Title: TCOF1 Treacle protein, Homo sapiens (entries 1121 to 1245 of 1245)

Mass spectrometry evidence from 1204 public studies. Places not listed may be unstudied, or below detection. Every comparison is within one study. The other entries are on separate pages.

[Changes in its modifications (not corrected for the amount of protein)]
- S906 phosphorylation (Q13428): human BL-2 Burkitt lymphoma cells; 30 min anti-IgM stimulation vs unstimulated, both with DMSO solvent: 1.3-fold lower (n=2)
- S906 phosphorylation (Q13428): human NCI-H358 lung cancer cells; MRTX1257 (24 h) vs DMSO: 2.2-fold lower (n=4)
- S906 phosphorylation (Q13428): human HCT116 cells; Salmonella infection (30 min) vs uninfected: 1.5-fold lower (n=3)
- S906 phosphorylation (Q13428): human HMEC-1 microvascular endothelial cells; cardiac progenitor cell EVs (30 min) vs PBS: 1.9-fold higher (n=3)
- S906 phosphorylation (Q13428): human HMEC-1 microvascular endothelial cells; calcium ionophore-derived EVs (30 min) vs PBS: 5.1-fold lower (n=3)
- S906 phosphorylation (Q13428): human Jurkat T cells; activation for 15 min vs unstimulated: 1.6-fold lower (n=3)
- S906 phosphorylation (Q13428): human Jurkat T cells; activation for 18 h vs unstimulated: 2-fold lower (n=3)
- S906 phosphorylation (Q13428): human MIA PaCa-2 pancreatic cancer cells; MRTX1257 (24 h) vs DMSO: 2.3-fold lower (n=4)
- S906 phosphorylation (Q13428): human MM.1S multiple myeloma cells; 18 nM carfilzomib (24 h) vs DMSO: 5.9-fold lower (n=3)
- S906 phosphorylation (Q13428): human PANC-1 pancreatic carcinoma cells; vvDD-IL2 vaccinia virus infection vs mock: 1.3-fold lower (n=4)
- S906 phosphorylation (Q13428): human pancreatic ductal adenocarcinoma cells; copanlisib (24 h) vs vehicle control (24 h): 1.9-fold lower (n=3)
- S906 phosphorylation (Q13428): human pancreatic ductal adenocarcinoma cells; copanlisib plus subasumstat (24 h) vs vehicle control (24 h): 2-fold lower (n=3)
- S906 phosphorylation (Q13428): human retinal pigment epithelial cells; USP7 inhibitor (2 h) vs untreated: 2.1-fold lower (n=3)
- S906 phosphorylation (Q13428): human retinal pigment epithelial cells; USP7 inhibitor (4 h) vs untreated: 2.2-fold lower (n=2)
- S906 phosphorylation (Q13428): human retinal pigment epithelial cells; okadaic acid vs untreated: 1.4-fold lower (n=3)
- S906 phosphorylation (Q13428): human RPE1 epithelial cells; DYRK1B-SFB overexpression (doxycycline, 36 h) vs DYRK1B control line: 1.9-fold lower (n=2)
- S906 phosphorylation (Q13428): human RPE-1 retinal pigment epithelial cells; DYRK1A(WT)-SFB overexpression vs parental: 3.9-fold lower (n=4)
- S906 phosphorylation (Q13428): human RPE-1 retinal pigment epithelial cells; kinase-dead DYRK1A(K188R)-SFB vs wild-type DYRK1A-SFB overexpression: 3.2-fold higher (n=4)
- S906 phosphorylation (Q13428): differentiated human SGBS adipocytes at day 12 vs human SGBS preadipocytes; differentiated adipocytes (solvent) vs preadipocytes: quantified only in preadipocytes (n=4)
- S906 phosphorylation (Q13428): human pluripotent stem cells differentiating into cerebral organoids; 8 days vs 0 min of differentiation: 1.8-fold lower (n=4)
- S906 phosphorylation (Q13428): human SW837 colorectal cancer cells; MRTX1257 (24 h) vs DMSO: 1.5-fold lower (n=4)
- S906 phosphorylation (Q13428): human SW837 colorectal cancer cells; MRTX1257 (72 h) vs DMSO: 1.5-fold lower (n=4)
- S906 phosphorylation (Q13428): CMAS knockout THP-1 macrophages stimulated with LPS; lipid-tethered Siglec-9 glycopolypeptide vs vehicle, both with LPS for 5 min: 1.5-fold lower (n=3)
- S967 phosphorylation (Q13428): human skin-derived mast cells cultured from skin; SCF (8 min) vs untreated: 2.8-fold higher (n=3)
- S967 phosphorylation (Q13428): human skin-derived mast cells cultured from foreskin tissue; SCF (8 min) vs untreated: 2.8-fold higher (n=3)
- T108 phosphorylation (Q13428): human BL-2 Burkitt lymphoma cells; 30 min anti-IgM stimulation vs unstimulated, both with DMSO solvent: 2.1-fold higher (n=2)
- T1106 phosphorylation (Q13428): human ML-1 cells; 10% serum (10 min) vs untreated: 140-fold lower (n=4)
- T1110 phosphorylation (Q13428): human MIA PaCa-2 pancreatic cancer cells; MRTX1257 (24 h) vs DMSO: 1.3-fold lower (n=4)
- T1186 phosphorylation (Q13428): differentiated human SGBS adipocytes at day 12 vs human SGBS preadipocytes; differentiated adipocytes (solvent) vs preadipocytes: 1.9-fold lower (n=4)
- T1269 phosphorylation (Q13428): human retinal pigment epithelial cells; okadaic acid vs untreated: 1.3-fold lower (n=3)
- T1269 phosphorylation (Q13428): human RPE-1 retinal pigment epithelial cells; DYRK1A(WT)-SFB overexpression vs parental: 5.3-fold lower (n=4)
- T1269 phosphorylation (Q13428): human RPE-1 retinal pigment epithelial cells; kinase-dead DYRK1A(K188R)-SFB vs wild-type DYRK1A-SFB overexpression: 4.8-fold higher (n=4)
- T1270 phosphorylation (Q13428): human BL-2 Burkitt lymphoma cells; 30 min anti-IgM stimulation vs unstimulated, both with DMSO solvent: 1.6-fold lower (n=2)
- T1270 phosphorylation (Q13428): human NCI-H358 lung cancer cells; MRTX1257 (24 h) vs DMSO: 2.7-fold lower (n=4)
- T1270 phosphorylation (Q13428): human MIA PaCa-2 pancreatic cancer cells; MRTX1257 (24 h) vs DMSO: 1.9-fold lower (n=4)
- T1270 phosphorylation (Q13428): human OVCAR5 ovarian cancer cells; cisplatin for 24 h vs untreated, V5 control cells: 3.5-fold lower (n=4)
- T1270 phosphorylation (Q13428): human PANC-1 pancreatic carcinoma cells; vvDD-IL2 vaccinia virus infection vs mock: 1.8-fold lower (n=4)
- T1270 phosphorylation (Q13428): human pancreatic ductal adenocarcinoma cells; copanlisib (24 h) vs vehicle control (24 h): 2.3-fold lower (n=3)
- T1270 phosphorylation (Q13428): human pancreatic ductal adenocarcinoma cells; copanlisib plus subasumstat (24 h) vs vehicle control (24 h): 2-fold lower (n=3)
- T1270 phosphorylation (Q13428): human retinal pigment epithelial cells; USP7 inhibitor (2 h) vs untreated: 1.4-fold lower (n=3)
- T1270 phosphorylation (Q13428): human retinal pigment epithelial cells; okadaic acid vs untreated: 1.6-fold lower (n=3)
- T1270 phosphorylation (Q13428): human RPE1 epithelial cells; DYRK1B-SFB overexpression (doxycycline, 36 h) vs DYRK1B control line: 1.9-fold lower (n=2)
- T1270 phosphorylation (Q13428): human pluripotent stem cells differentiating into cerebral organoids; 4 days vs 0 min of differentiation: 1.7-fold lower (n=4)
- T1270 phosphorylation (Q13428): human pluripotent stem cells differentiating into cerebral organoids; 8 days vs 0 min of differentiation: 2.3-fold lower (n=4)
- T1270 phosphorylation (Q13428): human SW837 colorectal cancer cells; MRTX1257 (24 h) vs DMSO: 1.7-fold lower (n=4)
- T1270 phosphorylation (Q13428): human SW837 colorectal cancer cells; MRTX1257 (72 h) vs DMSO: 1.5-fold lower (n=4)
- T1358 phosphorylation (Q13428): human 5637 bladder cancer cells; hypoxia and glucose deprivation vs normoxia and glucose-replete: 3.7-fold lower (n=3)
- T1358 phosphorylation (Q13428): human 59M ovarian cancer cells; CT45 siRNA vs control siRNA, untreated: 1.6-fold higher (n=4)
- T1358 phosphorylation (Q13428): human BL-2 Burkitt lymphoma cells; 30 min anti-IgM stimulation vs unstimulated, both with DMSO solvent: 1.8-fold lower (n=2)
- T1358 phosphorylation (Q13428): FACS-sorted erythroid cells from in vitro differentiation of human CD34+ hematopoietic stem and progenitor cells; orthochromatic stage vs polychromatophilic stage: 3.8-fold lower (n=4)
- T1358 phosphorylation (Q13428): human NCI-H358 lung cancer cells; MRTX1257 (24 h) vs DMSO: 1.4-fold lower (n=4)
- T1358 phosphorylation (Q13428): human MIA PaCa-2 pancreatic cancer cells; MRTX1257 (24 h) vs DMSO: 2.3-fold lower (n=4)
- T1358 phosphorylation (Q13428): human PANC-1 pancreatic carcinoma cells; vvDD-IL2 vaccinia virus infection vs mock: 2-fold lower (n=4)
- T1358 phosphorylation (Q13428): human pluripotent stem cells differentiating into cerebral organoids; 8 days vs 0 min of differentiation: 1.6-fold lower (n=4)
- T1358 phosphorylation (Q13428): human SW-480 colorectal adenocarcinoma cells; LB-100 (4 µM, 12 h) vs untreated: 2.3-fold higher (n=4)
- T1358 phosphorylation (Q13428): human SW837 colorectal cancer cells; MRTX1257 (24 h) vs DMSO: 1.4-fold lower (n=4)
- T1358 phosphorylation (Q13428): human SW837 colorectal cancer cells; MRTX1257 (72 h) vs DMSO: 1.6-fold lower (n=4)
- T1466 phosphorylation (Q13428): human retinal pigment epithelial cells; USP7 inhibitor (2 h) vs untreated: 1.4-fold lower (n=3)
- T1466 phosphorylation (Q13428): human retinal pigment epithelial cells; okadaic acid vs untreated: 1.5-fold lower (n=3)
- T168 phosphorylation (Q13428): human OVCAR5 ovarian cancer cells; cisplatin for 24 h vs untreated, V5 control cells: 2-fold higher (n=4)
- T168 phosphorylation (Q13428): human OVCAR5 ovarian cancer cells; cisplatin for 24 h vs untreated, V5-CT45 cells: 2.9-fold higher (n=4)
- T168 phosphorylation (Q13428): human PANC-1 pancreatic carcinoma cells; vvDD-IL2 vaccinia virus infection vs mock: 1.3-fold lower (n=4)
- T173 phosphorylation (Q13428): human 5637 bladder cancer cells; hypoxia and glucose deprivation vs normoxia and glucose-replete: 3-fold higher (n=3)
- T173 phosphorylation (Q13428): FACS-sorted erythroid cells from in vitro differentiation of human CD34+ hematopoietic stem and progenitor cells; orthochromatic stage vs polychromatophilic stage: 3.5-fold higher (n=4)
- T173 phosphorylation (Q13428): human HaCaT cells; 10% serum (10 min) vs untreated: 4.8-fold lower (n=4)
- T173 phosphorylation (Q13428): human OVCAR5 ovarian cancer cells; cisplatin for 24 h vs untreated, V5-CT45 cells: 3.6-fold higher (n=4)
- T173 phosphorylation (Q13428): human retinal pigment epithelial cells; USP7 inhibitor (4 h) vs untreated: 1.7-fold higher (n=2)
- T173 phosphorylation (Q13428): human retinal pigment epithelial cells; okadaic acid vs untreated: 2-fold higher (n=3)
- T173 phosphorylation (Q13428): human SU-DHL-4 cells; additional 10% serum (10 min) vs untreated: 34-fold higher (n=4)
- T173 phosphorylation (Q13428): human SW837 colorectal cancer cells; MRTX1257 (24 h) vs DMSO: 1.3-fold higher (n=4)
- T230 phosphorylation (Q13428): human pluripotent stem cells differentiating into cerebral organoids; 8 days vs 0 min of differentiation: 1.8-fold lower (n=4)
- T249 phosphorylation (Q13428): human BL-2 Burkitt lymphoma cells; 30 min anti-IgM stimulation vs unstimulated, both with DMSO solvent: 2.3-fold lower (n=2)
- T249 phosphorylation (Q13428): human NCI-H358 lung cancer cells; MRTX1257 (24 h) vs DMSO: 1.9-fold lower (n=4)
- T249 phosphorylation (Q13428): human MCF-7 breast cancer cells; FGF4 (1 h) vs untreated: 2.6-fold lower (n=3)
- T249 phosphorylation (Q13428): human MIA PaCa-2 pancreatic cancer cells; MRTX1257 (24 h) vs DMSO: 1.8-fold lower (n=4)
- T249 phosphorylation (Q13428): human PANC-1 pancreatic carcinoma cells; vvDD-IL2 vaccinia virus infection vs mock: 1.9-fold lower (n=4)
- T249 phosphorylation (Q13428): human pancreatic ductal adenocarcinoma cells; copanlisib (24 h) vs vehicle control (24 h): 1.8-fold lower (n=3)
- T249 phosphorylation (Q13428): human pancreatic ductal adenocarcinoma cells; copanlisib plus subasumstat (24 h) vs vehicle control (24 h): 2-fold lower (n=3)
- T249 phosphorylation (Q13428): human RPE-1 retinal pigment epithelial cells; DYRK1A(WT)-SFB overexpression vs parental: 3.2-fold lower (n=4)
- T249 phosphorylation (Q13428): human RPE-1 retinal pigment epithelial cells; kinase-dead DYRK1A(K188R)-SFB vs wild-type DYRK1A-SFB overexpression: 2.7-fold higher (n=4)
- T249 phosphorylation (Q13428): human pluripotent stem cells differentiating into cerebral organoids; 4 days vs 0 min of differentiation: 1.6-fold lower (n=4)
- T249 phosphorylation (Q13428): human pluripotent stem cells differentiating into cerebral organoids; 8 days vs 0 min of differentiation: 1.7-fold lower (n=4)
- T249 phosphorylation (Q13428): human SW-480 colorectal adenocarcinoma cells; LB-100 (4 µM, 12 h) vs untreated: 1.7-fold higher (n=4)
- T249 phosphorylation (Q13428): human SW837 colorectal cancer cells; MRTX1257 (72 h) vs DMSO: 1.7-fold lower (n=4)
- T249 phosphorylation (Q13428): human U251 glioblastoma cells; 10 µM ALGERNON (72 h) vs untreated: 1.6-fold higher (n=4)
- T249 phosphorylation (Q13428): human WTC11 induced pluripotent stem cells in pluripotency medium; hypertonic shock for 5 min vs untreated control: 2.6-fold lower (n=4)
- T310 phosphorylation (Q13428): human BL-2 Burkitt lymphoma cells; 30 min anti-IgM stimulation vs unstimulated, both with DMSO solvent: 5.4-fold lower (n=2)
- T310 phosphorylation (Q13428): human Jurkat T cells; activation for 6 h vs unstimulated: 2.5-fold lower (n=3)
- T310 phosphorylation (Q13428): human PANC-1 pancreatic carcinoma cells; vvDD-IL2 vaccinia virus infection vs mock: 2.1-fold lower (n=4)
- T310 phosphorylation (Q13428): human SW-480 colorectal adenocarcinoma cells; LB-100 (4 µM, 12 h) vs untreated: 4-fold higher (n=4)
- T310 phosphorylation (Q13428): human U2OS osteosarcoma cells; ionizing irradiation vs untreated, urea lysis: 2.8-fold lower (n=3)
- T310 phosphorylation (Q13428): human U2OS osteosarcoma cells; ionizing irradiation vs untreated, RNA-Bee lysis: 3.7-fold lower (n=3)
- T316 phosphorylation (Q13428): human BL-2 Burkitt lymphoma cells; 30 min anti-IgM stimulation vs unstimulated, both with DMSO solvent: 5.5-fold lower (n=2)
- T316 phosphorylation (Q13428): human PANC-1 pancreatic carcinoma cells; vvDD-IL2 vaccinia virus infection vs mock: 1.3-fold lower (n=4)
- T316 phosphorylation (Q13428): human pluripotent stem cells differentiating into cerebral organoids; 4 days vs 0 min of differentiation: 1.6-fold lower (n=4)
- T316 phosphorylation (Q13428): human pluripotent stem cells differentiating into cerebral organoids; 8 days vs 0 min of differentiation: 1.8-fold lower (n=4)
- T533 phosphorylation (Q13428): human cardiac myocytes (HCM) in culture; 10% serum (10 min) vs untreated: 2.7-fold higher (n=4)
- T533 phosphorylation (Q13428): human DLD-1 cells; 10% serum (10 min) vs untreated: 1.6-fold higher (n=4)
- T533 phosphorylation (Q13428): human HCT116 cells; Salmonella infection (2 h) vs uninfected: 1.7-fold lower (n=3)
- T533 phosphorylation (Q13428): human HCT116 cells; Salmonella infection for 2 h vs 30 min: 1.6-fold lower (n=3)
- T533 phosphorylation (Q13428): human RPE-1 retinal pigment epithelial cells; kinase-dead DYRK1A(K188R)-SFB vs wild-type DYRK1A-SFB overexpression: 1.5-fold higher (n=4)
- T533 phosphorylation (Q13428): human SW-480 colorectal adenocarcinoma cells; LB-100 (4 µM, 12 h) vs untreated: 2.6-fold higher (n=4)
- T914 phosphorylation (Q13428): human DLD-1 cells; 10% serum (10 min) vs untreated: 1.7-fold lower (n=4)
- T914 phosphorylation (Q13428): human NCI-H358 lung cancer cells; MRTX1257 (24 h) vs DMSO: 1.4-fold lower (n=4)
- T914 phosphorylation (Q13428): human Jurkat T cells; activation for 18 h vs unstimulated: 1.5-fold higher (n=3)
- T914 phosphorylation (Q13428): human MCF7 breast cancer cells; long-term oestrogen deprivation (LTED) vs estradiol-supplemented wild type: 2.3-fold lower (n=3)
- T914 phosphorylation (Q13428): human MIA PaCa-2 pancreatic cancer cells; MRTX1257 (24 h) vs DMSO: 2.1-fold lower (n=4)
- T914 phosphorylation (Q13428): human PANC-1 pancreatic carcinoma cells; vvDD-IL2 vaccinia virus infection vs mock: 1.3-fold lower (n=4)
- T914 phosphorylation (Q13428): human retinal pigment epithelial cells; USP7 inhibitor (4 h) vs untreated: 1.4-fold lower (n=2)
- T914 phosphorylation (Q13428): human retinal pigment epithelial cells; okadaic acid vs untreated: 1.4-fold lower (n=3)
- T914 phosphorylation (Q13428): human pluripotent stem cells differentiating into cerebral organoids; 4 days vs 0 min of differentiation: 1.4-fold lower (n=4)
- T914 phosphorylation (Q13428): human pluripotent stem cells differentiating into cerebral organoids; 8 days vs 0 min of differentiation: 1.8-fold lower (n=4)
- T914 phosphorylation (Q13428): human SW837 colorectal cancer cells; MRTX1257 (24 h) vs DMSO: 1.3-fold lower (n=4)
- T914 phosphorylation (Q13428): human SW837 colorectal cancer cells; MRTX1257 (72 h) vs DMSO: 1.5-fold lower (n=4)
- T983 phosphorylation (Q13428): human 5637 bladder cancer cells; hypoxia and glucose deprivation vs normoxia and glucose-replete: 3.2-fold lower (n=3)
- T983 phosphorylation (Q13428): human NCI-H358 lung cancer cells; MRTX1257 (24 h) vs DMSO: 2.3-fold lower (n=4)
- T983 phosphorylation (Q13428): human HCT116 cells; Salmonella infection (30 min) vs uninfected: 3.4-fold lower (n=3)
- T983 phosphorylation (Q13428): human HCT116 cells; Salmonella infection (2 h) vs uninfected: 2.8-fold lower (n=3)
- T983 phosphorylation (Q13428): human Jurkat T cells; activation for 6 h vs unstimulated: 1.9-fold lower (n=3)
- T983 phosphorylation (Q13428): human Jurkat T cells; activation for 18 h vs unstimulated: 2.2-fold lower (n=3)
- T983 phosphorylation (Q13428): human MIA PaCa-2 pancreatic cancer cells; MRTX1257 (24 h) vs DMSO: 2.7-fold lower (n=4)
- T983 phosphorylation (Q13428): human OVCAR-8 ovarian cancer cells; brigatinib (2.5 µM, 24 h) vs untreated: 1.4-fold lower (n=3)
- T983 phosphorylation (Q13428): human pluripotent stem cells differentiating into cerebral organoids; 8 days vs 0 min of differentiation: 1.4-fold lower (n=4)
- T983 phosphorylation (Q13428): human SW837 colorectal cancer cells; MRTX1257 (24 h) vs DMSO: 1.6-fold lower (n=4)
- T983 phosphorylation (Q13428): human U251 glioblastoma cells; 10 µM ALGERNON (72 h) vs untreated: 1.7-fold higher (n=4)